Mob3a, MOB kinase activator 3A, Mus musculus

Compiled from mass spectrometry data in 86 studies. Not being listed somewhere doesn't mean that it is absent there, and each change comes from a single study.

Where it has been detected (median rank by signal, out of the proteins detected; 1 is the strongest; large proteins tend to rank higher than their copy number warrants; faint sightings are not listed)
* mast cells | #1400 of 6600 (1 study)
* γδT17 cells | #1700 of 6100 (1 study)
* bone marrow inflammatory monocytes | #1900 of 6700 (1 study)
* Th2 cells | #2000 of 7100 (1 study)
* B cells | #2000 of 6000 (1 study)
* forearm bone | #2100 of 6400 (1 study)
* CD4+ T cells | #2200 of 6600 (6 studies, 1100 to 4800)
* spleen | #2500 of 8100 (3 studies, 2400 to 4600)
* CD8+ T cells | #2300 of 6900 (9 studies, middle half 2200 to 3000)
* blood myeloid cells | #2200 of 6000 (1 study)
* cytotoxic T cells | #2400 of 6600 (5 studies, 1900 to 4400)
* pelvis | #2300 of 6100 (1 study)
* naive CD4+ T cells | #1900 of 4200 (2 studies)
* induced regulatory T cells | #1900 of 3800 (1 study)
* femur | #2500 of 6200 (1 study)
* synovial fluid cells | #1800 of 3100 (1 study)
* calvaria | #2300 of 4600 (1 study)
* bone marrow neutrophils | #2100 of 3800 (2 studies, 1700 to 2500)
* spinal cord macrophages | #3200 of 8400 (1 study)
* lung neutrophils | #2300 of 4200 (1 study)
* T cells | #3100 of 6800 (2 studies, 2300 to 3800)
* natural killer cells | #2700 of 4600 (2 studies, 2600 to 2800)
* activated B cells | #3600 of 7800 (2 studies, 2400 to 4700)
* thymus | #3700 of 7900 (2 studies, 3600 to 3700)
* marginal zone B cells | #3000 of 4900 (1 study)
* splenic marginal zone B cells | #3000 of 4900 (1 study)
* cortical astrocytes | #3500 of 6500 (1 study)
* tenocytes | #3500 of 6200 (1 study)
* hematopoietic progenitor cells | #3600 of 6600 (1 study)
* activated CD4+ T cells | #3100 of 4800 (1 study)
* microglia | #3700 of 6700 (6 studies, 3400 to 5800)
* spleen B cells | #3500 of 5900 (2 studies, 2900 to 4100)
* colon | #3300 of 4800 (1 study)
* AML cells | #3600 of 5600 (1 study)
* bone marrow-derived macrophages | #4000 of 7000 (4 studies, 3700 to 5400)
* embryonic fibroblasts | #4400 of 8200 (5 studies, 3800 to 5800)
* N9 microglia | #4000 of 6300 (1 study)
* Hepa 1-6 cells | #4500 of 7800 (1 study)
* IMG microglial cells | #4500 of 7700 (2 studies, 3500 to 5500)
* preosteoclasts | #3900 of 5600 (1 study)
* fibroblasts | #4600 of 7900 (1 study)
* NIH-3T3 cells | #4300 of 6800 (3 studies, 2400 to 4700)
* thoracic aorta | #4700 of 7900 (1 study)
* visceral adipose tissue | #5000 of 8700 (1 study)
* blood progenitor cells | #5000 of 8300 (1 study)
* subcutaneous adipose tissue | #5300 of 8700 (1 study)
* peritoneal macrophages | #4700 of 6800 (1 study)
* lymph node T cells | #4900 of 7000 (1 study)
* lung | #5800 of 9700 (1 study)
* BV-2 cells | #5600 of 8100 (1 study)

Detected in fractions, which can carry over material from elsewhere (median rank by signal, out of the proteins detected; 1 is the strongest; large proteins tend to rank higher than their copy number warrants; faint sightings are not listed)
* bone marrow neutrophils, neutrophil extracellular traps | #1000 of 4600 (1 study)
* bone marrow neutrophils, neutrophil extracellular traps (Mus musculus with SFTS virus) | #1200 of 4200 (1 study)
* bone marrow, cytoplasm | #1500 of 7300 (1 study)

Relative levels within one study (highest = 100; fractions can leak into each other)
* microglia 100, cultured microglia 41, BV-2 cells 30

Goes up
* Myc knockout vs control, in splenic follicular B cells from mice, sorted and activated in culture with anti-IgM and IL-4 for 24 h: 2.1x (n=3)
* TLR9 ligand added vs none, in wild-type B cells stimulated with anti-IgM and anti-CD40, in splenic CD23+ B cells from mice, purified and stimulated in vitro: 1.3x (n=4)
* cerulein-induced acute pancreatitis vs sham, in pancreas of mice: 1.8x (n=6)
* 4 weeks vs 1 week of age, in spleen of C57BL/6J mice: 2.4x (n=10)
* 8 weeks vs 4 weeks of age, in spleen of C57BL/6J mice: 1.5x (n=10)
* cold (5 °C) vs thermoneutral (30 °C), 3 weeks, in subcutaneous white adipose tissue of male C57BL/6J mice: 1.7x (n=5)

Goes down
* LPS + IL-4 stimulation vs naive, in primary B cells from mouse lymph nodes, activated in culture: 2.5x (n=3)
* activated vs naive, in primary B cells from mouse lymph nodes: 2.5x (n=3)
* LPS and IL-4 (24 h) vs naive, in CD19+ B cells sorted from lymph nodes of adult C57BL/6 mice: 1.9x (n=3)
* anti-CD40 (40 h) vs naive, in B cells purified from lymph nodes of adult C57BL/6 mice: 1.6x (n=3)
* anti-CD40 + IL-4 (40 h) vs naive, in B cells purified from lymph nodes of adult C57BL/6 mice: 2.6x (n=3)
* anti-IgM (40 h) vs naive, in B cells purified from lymph nodes of adult C57BL/6 mice: 1.8x (n=3)
* anti-IgM + anti-CD40 (40 h) vs naive, in B cells purified from lymph nodes of adult C57BL/6 mice: 1.7x (n=3); this study has 2 more such comparisons
* CD3/CD28 stimulation for 48 h vs not stimulated, Foxk1 knockout, in CD8+ T cells from wild-type mice: 1.8x (n=4)
* CYLD-deficient vs wild-type, day 4 of reprogramming, in mouse embryonic fibroblasts and early iPSC colonies during reprogramming with Yamanaka factors: 4.4x (n=3)
* Lrrc58 knockdown vs scramble shRNA, in liver of adult male C57BL/6J mice: 3.1x (n=7)
* Ndufs4 knockout vs non-targeting control, in allograft tumors of mouse melanoma cells grown in C57BL/6 mice: 1.3x (n=4)

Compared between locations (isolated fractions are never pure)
* TIS vs parental cell lysate, in Mus musculus T-cell blasts: 11x higher (n=3)
* TIS vs parental cell lysate, in Mus musculus T-cell blasts: 5.2x higher (n=3)